Danio rerio adprhl1 (Inactive ADP-ribosyltransferase arh2)

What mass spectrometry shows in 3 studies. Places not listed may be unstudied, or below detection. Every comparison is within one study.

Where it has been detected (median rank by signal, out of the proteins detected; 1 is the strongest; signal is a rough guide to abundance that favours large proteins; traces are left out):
• atrium [#360 of 5300 (1 study)]
• ventricle [#360 of 5000 (1 study)]
• heart [#200 of 1200 (1 study)]
• heart atrium [#330 of 830 (1 study)]